# Homo sapiens IBTK – Inhibitor of Bruton tyrosine kinase

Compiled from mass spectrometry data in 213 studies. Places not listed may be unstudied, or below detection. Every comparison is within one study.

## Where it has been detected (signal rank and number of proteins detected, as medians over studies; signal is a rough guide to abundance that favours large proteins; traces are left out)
- decidua | rank 600 of 1900 (1 study)
- D283 Med cells | rank 1700 of 9600 (1 study)
- MEL202 R625G-DEG cells | rank 1800 of 7900 (1 study)
- RCC4 cells | rank 1600 of 6300 (1 study)
- kidney tubular epithelial cells | rank 2300 of 9200 (1 study)
- skeletal muscle fibers | rank 1400 of 3200 (1 study)
- JJN-3 cells | rank 2300 of 8400 (1 study)
- fibroblasts (Homo sapiens with Murine respirovirus) | rank 2200 of 7300 (1 study)
- HEK293T cells (Homo sapiens with Severe acute respiratory syndrome coronavirus 2) | rank 1900 of 5200 (1 study)
- A549 cells (Homo sapiens with Influenza A virus) | rank 2500 of 8600 (3 studies, 2000 to 5100)
- NALM-6 cells | rank 2500 of 8100 (1 study)
- ovarian clear cell carcinoma cells | rank 2300 of 6100 (1 study)
- HL-60 cells | rank 2200 of 5900 (1 study)
- NCI-H929 cells | rank 2800 of 8500 (1 study)
- A549 cells (Homo sapiens with Simian adenovirus Y25 with Severe acute respiratory syndrome coronavirus 2) | rank 2400 of 6400 (1 study)
- OV81.2 cells | rank 2600 of 7200 (1 study)
- urothelial cells (Homo sapiens with BK polyomavirus) | rank 2700 of 7500 (1 study)
- 22Rv1 cells | rank 2400 of 6200 (2 studies, 1800 to 3100)
- A549-hACE2 cells (Homo sapiens with Severe acute respiratory syndrome coronavirus 2) | rank 2500 of 6700 (1 study)
- RC-K8 cells | rank 2700 of 7800 (1 study)
- urothelial cells | rank 2800 of 7500 (1 study)
- MEG-01 cells | rank 2700 of 7300 (2 studies, 890 to 4500)
- A549-hACE2 cells | rank 2600 of 6700 (1 study)
- SK-MEL-28 cells | rank 3400 of 11000 (1 study)
- renal proximal tubular epithelial cells (Homo sapiens with BK polyomavirus) | rank 2800 of 7500 (1 study)
- renal proximal tubular epithelial cells | rank 2900 of 7500 (1 study)
- A549-ACE2 cells (Homo sapiens with Severe acute respiratory syndrome-related coronavirus) | rank 2600 of 5700 (1 study)
- TIG-3 cells | rank 2800 of 6700 (1 study)
- KM12L4a cells | rank 2600 of 5600 (1 study)
- HEK293 Flp-In cells | rank 3400 of 8400 (1 study)
- U937 cells | rank 3200 of 7300 (1 study)
- cultured breast cell line | rank 3100 of 6900 (1 study)
- fibroblasts (Homo sapiens with human cytomegalovirus) | rank 3000 of 6600 (1 study)
- A549 cells (Homo sapiens with Influenza B virus) | rank 2800 of 5300 (1 study)
- KM12 cells | rank 2800 of 5500 (2 studies, 2200 to 3500)
- Merkel cell carcinoma xenograft tumor (Homo sapiens with Mus musculus) | rank 4000 of 11000 (1 study)
- foreskin fibroblasts | rank 3600 of 9000 (1 study)
- K029A cells | rank 3200 of 6600 (1 study)
- A549-ACE2 cells (Homo sapiens with Severe acute respiratory syndrome coronavirus 2) | rank 3000 of 6000 (2 studies, 2500 to 3600)
- fibroblasts | rank 3300 of 7000 (2 studies, 2100 to 4500)
- H460 cells | rank 3200 of 6500 (1 study)
- HFFF-TERT fibroblasts (Homo sapiens with human cytomegalovirus) | rank 3000 of 5800 (1 study)
- MM.1S cells | rank 3300 of 7000 (3 studies, 2600 to 4400)
- OV231 cells | rank 3400 of 7200 (1 study)
- Flp-In 293 cells | rank 3600 of 7700 (1 study)
- Huh7 cells | rank 4300 of 11000 (1 study)
- AMO-1 cells | rank 3000 of 5300 (1 study)
- A-498 cells | rank 3600 of 7400 (1 study)
- colorectal cancer organoids | rank 3300 of 6400 (1 study)
- K562 cells | rank 3500 of 7000 (10 studies, middle half 1900 to 4300)
- PSN1 cells | rank 4000 of 8900 (1 study)
- HFFF-TERT fibroblasts (Homo sapiens with Human betaherpesvirus 5) | rank 3500 of 7000 (2 studies, 2900 to 4100)
- SH-SY5Y cells | rank 4000 of 8900 (4 studies, 2700 to 6500)
- A549-ACE2 cells | rank 3300 of 6000 (2 studies, 2700 to 3900)
- PANC-1 cells | rank 3500 of 6800 (2 studies, 2000 to 5100)
- SUM159PT cells | rank 3500 of 6800 (2 studies, 3200 to 3900)
- induced pluripotent stem cells | rank 3700 of 7200 (3 studies, 3200 to 4700)
- OVCAR-8 cells | rank 3400 of 6000 (1 study)
- HCT116 cells | rank 3700 of 7000 (8 studies, middle half 3400 to 3800)
- MDA-MB-468 cells | rank 4100 of 8800 (2 studies, 3800 to 4300)
- mesangial cells | rank 3600 of 6800 (1 study)
- Flp-In T-REx 293 cells | rank 4000 of 8300 (1 study)
- PEO1 cells | rank 3600 of 6300 (1 study)
- MDA-MB-231 cells | rank 3900 of 7700 (5 studies, 3600 to 6000)
- VCaP cells | rank 3800 of 7100 (1 study)
- cervical squamous cell carcinoma cells | rank 3600 of 6300 (1 study)
- luminal progenitor cells | rank 3500 of 5800 (1 study)
- Jurkat cells | rank 4200 of 8400 (2 studies, 2300 to 6100)
- SaOS-2 cells | rank 3900 of 7000 (1 study)
- HEK293 cells | rank 4200 of 7900 (12 studies, middle half 3800 to 4900)
- MRC-5 cells (Homo sapiens with Simian adenovirus Y25 with Severe acute respiratory syndrome coronavirus 2) | rank 3600 of 5900 (1 study)
- MCF7 cells | rank 4200 of 7800 (7 studies, 1400 to 5800)
- Calu-3 cells (Homo sapiens with Severe acute respiratory syndrome coronavirus 2) | rank 4200 of 7400 (1 study)
- NCI-H292 cells | rank 3700 of 6000 (1 study)
- LS180 cells | rank 5000 of 11000 (1 study)
- mesenchymal stem cells | rank 4100 of 6900 (2 studies, 3800 to 4400)
- ARPE-19 cells | rank 4000 of 6600 (2 studies, 2800 to 5300)
- THP-1 cells | rank 4200 of 7100 (1 study)
- MRC-5 cells | rank 3800 of 5900 (1 study)
- HFFF2 cells (Homo sapiens with Human betaherpesvirus 5) | rank 4100 of 6800 (1 study)
- LM2 cells | rank 4300 of 7400 (1 study)
- iPSC-derived macrophages | rank 4800 of 9100 (1 study)
- SNU-C5 cells (Homo sapiens with Escherichia coli) | rank 4800 of 9100 (1 study)
- HT-1080 cells | rank 4700 of 8500 (2 studies, 4500 to 4900)
- Ramos cells | rank 4100 of 6700 (2 studies, 4000 to 4300)
- embryonic stem cells | rank 4900 of 9300 (2 studies, 3300 to 6500)
- NCI-H660 cells | rank 5000 of 9500 (1 study)
- RKO cells | rank 4000 of 5900 (1 study)
- OCI-Ly1 cells | rank 4600 of 7900 (1 study)
- SNU-C5 cells | rank 4700 of 8000 (1 study)
- H441 cells | rank 4600 of 7700 (2 studies, 4300 to 4900)
- HFFF2 cells | rank 4300 of 6700 (1 study)
- LNCaP cells | rank 4600 of 7600 (2 studies, 4300 to 4900)
- KM12C cells | rank 4400 of 6800 (1 study)
- HepG2 cells | rank 4800 of 8200 (8 studies, middle half 4200 to 5200)
- A375 cells | rank 4900 of 8500 (2 studies, 4400 to 5500)
- fibroblasts (Homo sapiens with Human betaherpesvirus 5) | rank 4400 of 6900 (1 study)
- OVCAR-3 cells | rank 5000 of 8700 (2 studies, 3100 to 6900)
- KM12SM cells | rank 4400 of 6700 (1 study)
- 1BR3-hTERT cells | rank 4700 of 7400 (1 study)
- A549 cells | rank 4700 of 7400 (15 studies, middle half 3500 to 5100)
- prostate cancer cells | rank 5400 of 9600 (1 study)
- SW1463 cells | rank 5100 of 8600 (1 study)
- cancer cell lines | rank 4800 of 7300 (1 study)
- melanoma cells | rank 4900 of 7400 (1 study)
- iPSC-derived retinal pigment epithelium | rank 4900 of 7600 (1 study)
- T-REx-293 cells | rank 5400 of 8900 (1 study)
- PC-3 cells | rank 5400 of 9000 (1 study)
- LNCaP AI cells | rank 4700 of 6700 (1 study)
- MD55A3 cells | rank 5100 of 7700 (1 study)
- HAP1 cells | rank 5200 of 7900 (2 studies, 5000 to 5300)
- embryoid bodies | rank 4900 of 7200 (1 study)
- MCF7 and T47D cells | rank 5000 of 7400 (1 study)
- KBM-7 cells | rank 5100 of 7500 (1 study)
- DLD-1 cells | rank 5700 of 9300 (2 studies, 5600 to 5700)
- MIA PaCa-2 cells | rank 5200 of 7700 (2 studies, 4700 to 5700)
- T-ALL cells | rank 5100 of 7500 (1 study)
- lymphoma cell lines | rank 5800 of 9100 (1 study)
- MAST109 cells | rank 5700 of 8700 (1 study)
- hTERT RPE-1 cells | rank 5400 of 7800 (2 studies, 5000 to 5800)
- cultured cancer cells | rank 5600 of 8300 (1 study)
- CD4+ T cells | rank 5300 of 7700 (1 study)
- LP-1 cells | rank 5500 of 8100 (1 study)
- LS1034 cells | rank 5500 of 7900 (1 study)
- MCF10A cells | rank 5600 of 8300 (2 studies, 5000 to 6300)
- HT-29 cells | rank 6000 of 9100 (3 studies, 4700 to 6100)
- HEK293T cells | rank 5700 of 8500 (5 studies, 2200 to 6400)
- KCNR cells | rank 5900 of 8700 (1 study)
- U2OS cells | rank 6000 of 8700 (3 studies, 4300 to 6100)
- Mast97 cells | rank 6100 of 8700 (1 study)
- 1321N1 cells | rank 6800 of 11000 (1 study)

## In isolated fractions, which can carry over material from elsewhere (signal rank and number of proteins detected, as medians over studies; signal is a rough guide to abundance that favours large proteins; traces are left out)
- MCF-12F cells, mitochondria | rank 170 of 2100 (1 study)
- T47D cells, mitochondria | rank 220 of 2100 (1 study)
- MDA-MB-231 cells, mitochondria | rank 230 of 2100 (1 study)

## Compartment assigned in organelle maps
- ribosome | Flp-In 293 cells, U2OS cells, CFBE41o- cells
- high-density nucleosol, including ribosome | HCC827 cells, MCF7 cells, NCI-H322 cells

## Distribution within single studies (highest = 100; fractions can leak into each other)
- HCC1419 cells 100, T47D cells 89, MCF7 cells 70, MDA-MB-157 cells 66, down to HCC38 cells 51
- ALL-PO cells 100, MOLT-16 cells 91, NALM-6 cells 80, 380 cells 73, down to HPB-ALL cells 37
- PLC/PRF/5 cells 100, HuH-6 cells 34, HepG2 cells 28, Hep3B cells 21, down to SNU-182 cells 1
- PANC-1 cells 100, AsPC-1 cells 15, Panc 10.05 cells 11, MIA PaCa-2 cells 7, down to SW1990 cells 3
- PLC/PRF/5 cells 100, Huh-6 cells 34, HepG2 cells 28, Hep3B cells 22, down to SNU-182 cells 1
- MOLM-16 cells 100, K562 cells 54, NOMO-1 cells 47

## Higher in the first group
- 22Rv1 prostate cancer cells vs benign RWPE-1 cells, both in MEM — human 22Rv1 prostate cancer cells vs human RWPE-1 benign prostate epithelial cells — 1.9× (n=3)
- A922500 (DGAT1 inhibitor, 72 h) vs untreated — human A375 melanoma cells — 1.5× (n=3)
- EBV infection (2 days) vs uninfected — primary B cells isolated from human peripheral blood and cultured — 1.6× (n=3)
- EBV infection (4 days) vs uninfected — primary B cells isolated from human peripheral blood and cultured — 1.5× (n=3)
- EBV infection (7 days) vs uninfected — primary B cells isolated from human peripheral blood and cultured — 1.5× (n=3)
- EBV infection (14 days) vs uninfected — primary B cells isolated from human peripheral blood and cultured — 1.5× (n=3)
- SARS-CoV-2 infection (24 h) vs mock — human Calu-3 cells — 1.4× (n=3)
- alpha variant SARS-CoV-2 (7 days) vs not infected — human Calu-3 lung adenocarcinoma cells — 1.3× (n=3)
- auxin-induced UPF1 depletion (15 h) vs DMSO — human HCT116 cells with auxin-inducible degron-tagged UPF1 — 1.7× (n=5)
- auxin-induced UPF1 depletion (18 h) vs DMSO — human HCT116 cells with auxin-inducible degron-tagged UPF1 — 2.1× (n=5)
- auxin-induced UPF1 depletion (24 h) vs DMSO — human HCT116 cells with auxin-inducible degron-tagged UPF1 — 2.3× (n=4)
- E326K GCase overexpression vs empty vector — human Flp-In T-REx HEK293 cells inducibly expressing V5-FLAG-tagged GCase or empty vector — 1.4× (n=2)
- MG132 (from 2 h after infection) vs no MG132, in vaccinia virus infection at 12 h — human HFFF-TERT fibroblasts — 1.4× (n=3)
- 25 µM mitragynine (24 h) vs DMSO vehicle — human HT-29 colorectal adenocarcinoma cells — 2.9× (n=5)
- 50 µM mitragynine (24 h) vs DMSO vehicle — human HT-29 colorectal adenocarcinoma cells — 3.3× (n=5)
- dengue virus 2 infection vs mock, in empty-vector control cells — human Huh7.5 hepatoma cells transduced with lentivirus — 2.1× (n=5)
- passage 0 vs day 17 of differentiation — human induced pluripotent stem cells differentiated into keratinocytes in culture — 1.7× (n=5)
- pitavastatin (24 h) vs DMSO, in BRAF-inhibitor resistant cells — human K029A melanoma cells — 1.5× (n=3)
- differentiation day 3 (72 h) vs proliferating myoblasts (day -1) — immortalized human KM155C25 skeletal muscle satellite cells — 1.6× (n=3)
- differentiation day 4 (96 h) vs proliferating myoblasts (day -1) — immortalized human KM155C25 skeletal muscle satellite cells — 1.5× (n=3)
- EZH2 inhibitor vs DMSO — human OCI-Ly8 diffuse large B cell lymphoma cells — 1.6× (n=4)
- rosiglitazone vs DMSO (4 days) — in vitro differentiated human SGBS adipocytes — 1.5× (n=4)
- rosiglitazone vs DMSO (8 days) — in vitro differentiated human SGBS adipocytes — 1.6× (n=3)
- SW620 vs SW480 cells — human SW620 colorectal adenocarcinoma cells vs human SW480 colorectal adenocarcinoma cells — 1.4× (n=3)

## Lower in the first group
- BRAF-inhibitor-resistant A375R vs parental A375, both DMSO-treated — BRAF-inhibitor-resistant human A375R melanoma cells selected with PLX4032 vs human A375 melanoma cells — quantified only in A375 DMSO (n=4)
- shRPL3 with RPL3L expression vs parental RPL3-expressing cells, both with doxycycline for 8 days — human AC16 cardiomyocyte cell line cells — 1.8× (n=3)
- cortical organoids (IDMA medium) vs undifferentiated iPSCs — 10-week cortical organoids differentiated from human induced pluripotent stem cells vs human induced pluripotent stem cells (UCLiOO017-A-1 line) — quantified only in iPSC (n=3)
- CD44 siRNA knockdown vs control — human Hs578T breast cancer cells — 1.4× (n=3)
- Inflachromene (5 days) vs untreated — proliferative early-passage human IMR90 lung fibroblasts — quantified only in untreated (n=3)
- DMAG-17 (3 days) vs untreated — proliferative early-passage human IMR90 lung fibroblasts — 1.9× (n=3)
- day 2 vs day 0 of neuronal differentiation — H9 human embryonic stem cells differentiating into induced neurons by NGN2 induction — 1.5× (n=2)
- day 4 vs day 0 of neuronal differentiation — H9 human embryonic stem cells differentiating into induced neurons by NGN2 induction — 1.5× (n=2)
- day 6 vs day 0 of neuronal differentiation — H9 human embryonic stem cells differentiating into induced neurons by NGN2 induction — 1.7× (n=2)
- day 8 vs day 0 of neuronal differentiation — H9 human embryonic stem cells differentiating into induced neurons by NGN2 induction — 1.8× (n=2); this study has 2 more such comparisons
- day 7 of neuronal induction vs undifferentiated iPSCs — human iPSC-derived cells carrying doxycycline-inducible NGN2, cultured feeder-free — 2.2× (n=3)
- day 14 of neuronal induction vs undifferentiated iPSCs — human iPSC-derived cells carrying doxycycline-inducible NGN2, cultured feeder-free — 2.5× (n=3)
- day 17 of differentiation vs day 0 — human induced pluripotent stem cells differentiated into keratinocytes in culture — 1.6× (n=5)
- erdafitinib-resistant vs parental — human JMSU1 bladder cancer cells — 1.6× (n=3)
- chronic BRAF-inhibitor resistant vs parental, both DMSO-treated — human K029A melanoma cells — 1.5× (n=3)
- differentiation day 1 (24 h) vs proliferating myoblasts (day -1) — immortalized human KM155C25 skeletal muscle satellite cells — 1.5× (n=3)
- palbociclib (7 days) vs DMSO, serum-free medium for the last 24 h — human MDA-MB-231 breast cancer cells — 1.3× (n=3)
- doxycycline-induced CTTN knockdown vs uninduced — Mel-167 circulating melanoma tumor cell line with doxycycline-inducible CTTN shRNA — 2.8× (n=3)
- 100 nM crenolanib vs DMSO control — human MOLM-14 acute myeloid leukemia cells — 1.4× (n=3)
- crenolanib plus HPI-1 combination vs DMSO control — human MOLM-14 acute myeloid leukemia cells — 1.5× (n=3)
- day 3 vs day 0 of neuronal induction, 2D culture — human ReNcell neural stem cells differentiated into neurons — 1.5× (n=2)
- day 8 vs day 0 of neuronal induction, 2D culture — human ReNcell neural stem cells differentiated into neurons — 1.7× (n=2)
- day 18 vs day 0 of neuronal induction, 2D culture — human ReNcell neural stem cells differentiated into neurons — 1.8× (n=2)
- day 3 vs day 0 of neuronal induction, 3D culture — human ReNcell neural stem cells differentiated into neurons — 1.4× (n=2)

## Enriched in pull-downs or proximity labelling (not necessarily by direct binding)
- EIF4A2-BirA-FLAG BioID vs empty BirA-FLAG BioID — human cells expressing BirA-FLAG fusion proteins, biotin-labelled proteins — 6× (n=2)
- EIF4A2-BirA-FLAG BioID vs EGFP-BirA-FLAG BioID — human cells expressing BirA-FLAG fusion proteins, biotin-labelled proteins — 6.1× (n=2)
- ADAR1 p110 wild-type bait vs GFP control bait, no interferon — tagged-bait pull-downs from human Flp-In T-REx 293 cells — quantified only in p110 WT untreated (n=3)
- ADAR1 p110 wild-type bait vs GFP control bait, interferon treated — tagged-bait pull-downs from human Flp-In T-REx 293 cells — quantified only in p110 WT IFN (n=3)
- BirA-ADAR1 p150 vs BirA-GFP, untreated — BioID proximity-labeling pull-downs from human Flp-In T-REx 293 cells — quantified only in p150 untreated (n=3)
- BirA-ADAR1 p150 vs BirA-GFP, both interferon alpha 2a treated — BioID proximity-labeling pull-downs from human Flp-In T-REx 293 cells — quantified only in p150 IFN (n=3)
- BioID2-CLUH vs GFP-BioID2 — streptavidin pull-downs of biotinylated proteins from human HCT116 cells — 3.9× (n=3)
- BirA*-FLAG-HDLBP induced (doxycycline) vs uninduced, both with biotin — streptavidin pull-downs of biotinylated proteins from human HEK293 Flp-In T-REx cells carrying BirA*-FLAG-HDLBP — quantified only in HDLBP BioID (n=2)
- TurboID-RNF10 (24 h) pull-down vs TurboID-eGFP (6 h induction) pull-down — streptavidin pull-downs of biotinylated proteins from human HEK293 Flp-In cells expressing TurboID-RNF10 vs streptavidin pull-downs of biotinylated proteins from human HEK293 Flp-In cells expressing TurboID-eGFP — 3.4× (n=3)
- GFP-TRIB3 C-terminal deletion pull-down vs GFP alone — anti-GFP pull-downs from human HEK293T cells transiently expressing GFP-fusion proteins — quantified only in TRIB3 dC (n=3)
- TRMT112-BirA* pull-down vs eGFP-BirA* — BioID streptavidin pull-downs from human HEK293T cells — 2.8× (n=5)
- Flag-YTHDC1 pull-down vs empty vector pull-down — anti-FLAG pull-downs from human HEK293T cells — 5.6× (n=3)
- TurboID-CSN5 with biotin vs without biotin — streptavidin pull-downs from human RPMI8226 cells expressing TurboID-CSN5 — quantified only in biotin (n=3)

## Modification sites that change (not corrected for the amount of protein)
- S1004 phosphorylation (Q9P2D0): carboplatin vs untreated, control siRNA — human 59M ovarian cancer cells — 4.8× higher (n=4)
- S1004 phosphorylation (Q9P2D0): CT45 siRNA vs control siRNA, untreated — human 59M ovarian cancer cells — 1.7× higher (n=4)
- S1004 phosphorylation (Q9P2D0): CT45 siRNA vs control siRNA, carboplatin — human 59M ovarian cancer cells — 4.3× lower (n=4)
- S1004 phosphorylation (Q9P2D0): 10% serum (10 min) vs untreated — human BT-474 cells — 2.6× lower (n=4)
- S1004 phosphorylation (Q9P2D0): 10% serum (10 min) vs untreated — human cardiac myocytes (HCM) in culture — 7.2× lower (n=4)
- S1004 phosphorylation (Q9P2D0): bFGF (50 ng/ml, 5 min) vs PBS, both with DMSO pretreatment — human D425 medulloblastoma cells — 1.4× lower (n=3)
- S1004 phosphorylation (Q9P2D0): bFGF (50 ng/ml, 5 min) vs PBS, both with Prostetin pretreatment — human D425 medulloblastoma cells — 1.3× lower (n=3)
- S1004 phosphorylation (Q9P2D0): 10% serum (10 min) vs untreated — human DLD-1 cells — 6.4× lower (n=4)
- S1004 phosphorylation (Q9P2D0): MRTX1257 (24 h) vs DMSO — human NCI-H358 lung cancer cells — 1.9× higher (n=4)
- S1004 phosphorylation (Q9P2D0): 10% serum (10 min) vs untreated — human HaCaT cells — 6× lower (n=4)
- S1004 phosphorylation (Q9P2D0): 10% serum (10 min) vs untreated — human ML-1 cells — 3.8× lower (n=4)
- S1004 phosphorylation (Q9P2D0): additional 10% serum (10 min) vs untreated — human SU-DHL-4 cells — 5.5× higher (n=4)
- S1004 phosphorylation (Q9P2D0): trametinib (1 µM, 2 h) vs DMSO — human WM239a melanoma cells stably expressing BRAF V600E — 3.3× higher (n=4)
- S1045 phosphorylation (Q9P2D0): orthochromatic stage vs polychromatophilic stage — FACS-sorted erythroid cells from in vitro differentiation of human CD34+ hematopoietic stem and progenitor cells — 2× lower (n=4)
- S1045 phosphorylation (Q9P2D0): calcium ionophore-derived EVs (30 min) vs PBS — human HMEC-1 microvascular endothelial cells — 1.5× lower (n=3)
- S1045 phosphorylation (Q9P2D0): 2 µM rosiglitazone vs solvent control — differentiated human SGBS adipocytes at day 12 — 2× higher (n=4)
- S1045 phosphorylation (Q9P2D0): 4 days vs 0 min of differentiation — human pluripotent stem cells differentiating into cerebral organoids — 1.4× lower (n=4)
- S1045 phosphorylation (Q9P2D0): 10 µM L41 (72 h) vs untreated — human U251 glioblastoma cells — 2.8× lower (n=4)
- S1083 phosphorylation (Q9P2D0): LB-100 (4 µM, 12 h) vs untreated — human SW-480 colorectal adenocarcinoma cells — 1.8× higher (n=4)
- S1113 phosphorylation (Q9P2D0): 10% serum (10 min) vs untreated — human cardiac myocytes (HCM) in culture — 8.8× lower (n=4)
- S1113 phosphorylation (Q9P2D0): 10% serum (10 min) vs untreated — human DLD-1 cells — 17× lower (n=4)
- S1113 and/or S1116 phosphorylation (Q9P2D0): cisplatin for 24 h vs untreated, V5 control cells — human OVCAR5 ovarian cancer cells — 1.9× lower (n=4)
- S1113 and/or S1116 phosphorylation (Q9P2D0): cisplatin for 24 h vs untreated, V5-CT45 cells — human OVCAR5 ovarian cancer cells — 2.2× lower (n=4)
- S1116 phosphorylation (Q9P2D0): 10% serum (10 min) vs untreated — human cardiac myocytes (HCM) in culture — 1.6× lower (n=4)
- S1148 phosphorylation (Q9P2D0): 30 min anti-IgM stimulation vs unstimulated, both with DMSO solvent — human BL-2 Burkitt lymphoma cells — 1.9× higher (n=2)
- S1195 phosphorylation (Q9P2D0): 10% serum (10 min) vs untreated — human cardiac myocytes (HCM) in culture — 8.3× higher (n=4)
- S990 phosphorylation (Q9P2D0): CT45 siRNA vs control siRNA, carboplatin — human 59M ovarian cancer cells — quantified only in siCtrl carboplatin (n=4)
- S990 phosphorylation (Q9P2D0): HBSS starvation (1 h) vs fed DMEM — human A549 cells — 2.1× higher (n=6)
- S990 phosphorylation (Q9P2D0): 10% serum (10 min) vs untreated — human DLD-1 cells — 77× higher (n=4)
- S990 phosphorylation (Q9P2D0): 10% serum (10 min) vs untreated — human ML-1 cells — 64× higher (n=4)
- S990 and/or S1004 phosphorylation (Q9P2D0): 30 min anti-IgM stimulation vs unstimulated, both with DMSO solvent — human BL-2 Burkitt lymphoma cells — 1.6× higher (n=2)
- S992 phosphorylation (Q9P2D0): 10% serum (10 min) vs untreated — human BT-474 cells — 160× lower (n=4)
- S992 phosphorylation (Q9P2D0): 10% serum (10 min) vs untreated — human DLD-1 cells — 41× lower (n=4)
- S992 phosphorylation (Q9P2D0): 10% serum (10 min) vs untreated — human ML-1 cells — 59× lower (n=4)
- T1181 phosphorylation (Q9P2D0): 10% serum (10 min) vs untreated — human MIA PaCa-2 cells — 22× higher (n=4)
- Y996 phosphorylation (Q9P2D0): 10% serum (10 min) vs untreated — human HaCaT cells — 16× higher (n=4)
- Y996 phosphorylation (Q9P2D0): 10% serum (10 min) vs untreated — human ML-1 cells — 5.9× higher (n=4)